Phosphoinositide molecular species in mouse testis

Testes of perfused 8-week-old male C57BL/6J mice were frozen and powdered. Phosphatidylinositol (PI) and its phosphorylated derivatives (PIPs) were extracted, methylated on their phosphate groups, and analysed by supercritical fluid chromatography–tandem mass spectrometry. This method separates PIPs by the position of their phosphates on the inositol ring. Species are denoted by total acyl carbons and double bonds.

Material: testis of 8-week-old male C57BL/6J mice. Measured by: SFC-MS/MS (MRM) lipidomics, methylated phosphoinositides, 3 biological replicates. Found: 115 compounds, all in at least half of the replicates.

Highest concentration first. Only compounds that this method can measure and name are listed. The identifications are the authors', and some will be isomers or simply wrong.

name	found_in
PI 32:0	3/3
PI 38:4	3/3
PI 34:0	3/3
PI 38:6	3/3
PI 38:5	3/3
PI 36:4	3/3
PI 40:7	3/3
PI 38:3	3/3
PI 40:6	3/3
PI 40:5	3/3
PIP 38:4	3/3
PIP2(4,5) 38:4	3/3
PIP 32:0	3/3
PIP2(4,5) 32:0	3/3
PIP 36:4	3/3
PIP2(4,5) 36:4	3/3
PI 32:1	3/3
PI 40:4	3/3
PIP 34:0	3/3
PI 36:1	3/3
PIP 38:5	3/3
PI 38:2	3/3
PIP2(4,5) 34:0	3/3
PI 40:3	3/3
PIP2(4,5) 38:5	3/3
PIP 38:3	3/3
PIP2(4,5) 38:3	3/3
PIP 40:5	3/3
PI 36:6	3/3
PIP 38:6	3/3
PIP2(3,5) 38:4	3/3
PIP2(4,5) 40:5	3/3
PIP2(3,5) 32:0	3/3
PIP2(4,5) 40:6	3/3
PIP 36:3	3/3
PIP 40:6	3/3
PIP2 32:0	3/3
PIP 34:1	3/3
PI 36:5	2/3
PI 36:0	3/3
PIP2(4,5) 36:3	3/3
PIP2(4,5) 38:6	3/3
PIP2(3,4) 38:4	3/3
PIP 36:2	3/3
PIP2(3,5) 36:4	3/3
PIP 36:0	3/3
PIP2(3,5) 34:0	3/3
PIP 40:4	3/3
PIP2 34:0	3/3
PIP 34:2	3/3
PIP 36:5	3/3
PIP 32:1	3/3
PIP2(3,4) 36:4	3/3
PIP2(4,5) 40:4	3/3
PIP 40:7	3/3
PIP 38:2	3/3
PIP2(3,5) 38:3	3/3
PIP2(4,5) 36:0	3/3
PIP2(3,5) 40:5	3/3
PIP 36:6	3/3
PIP 40:3	3/3
PIP2(3,5) 40:6	3/3
PIP 32:2	3/3
PIP2(3,4) 38:5	3/3
PIP2(3,4) 40:5	3/3
PIP2(3,4) 40:6	3/3
PIP2(4,5) 40:7	3/3
PIP2(3,4) 38:3	3/3
PIP2(4,5) 32:1	3/3
PIP2(3,5) 36:3	3/3
PIP2(3,5) 38:5	3/3
PIP2(3,5) 38:6	3/3
PIP2(4,5) 36:5	3/3
PIP2(3,4) 38:6	3/3
PIP2(3,5) 36:0	3/3
PIP2(3,4) 36:3	3/3
PIP2 36:0	3/3
PIP2(3,5) 40:4	3/3
PIP3 32:0	3/3
PIP3 38:4	3/3
PIP2(3,4) 40:4	3/3
PIP2(3,5) 32:1	3/3
PIP2 32:1	3/3
PIP2(4,5) 32:2	3/3
PIP3 38:6	3/3
PIP2(3,4) 40:7	3/3
PIP2(3,5) 40:7	3/3
PIP3 36:4	3/3
PIP2(4,5) 36:6	3/3
PIP3 38:5	3/3
PIP3 40:6	3/3
PIP3 36:3	3/3
PIP2(3,4) 38:2	3/3
PIP2(3,4) 36:6	3/3
PIP3 40:7	3/3
PIP3 34:1	3/3
PIP2(3,5) 36:5	3/3
PIP2(3,5) 40:3	3/3
PIP3 34:0	3/3
PIP3 38:2	3/3
PIP2(3,4) 36:5	3/3
PIP2(3,4) 40:3	3/3
PIP3 40:5	3/3
PIP3 38:3	3/3
PIP3 36:2	3/3
PIP3 36:0	3/3
PIP3 34:2	3/3
PIP3 36:1	3/3
PIP3 32:1	3/3
PIP3 36:6	3/3
PIP3 32:2	3/3
PIP3 40:4	3/3
PIP2(3,5) 32:2	3/3
PIP3 40:3	2/3
PIP2 32:2	3/3

Unlike most tissues, testis has more of the fully saturated PI 32:0 than of PI 38:4, and PI 34:0 is also high. The same saturated chains recur in PIP 32:0 and PI(4,5)P2 32:0. Polyunsaturated species with six or seven double bonds, such as PI 38:6 and PI 40:7, are also well represented.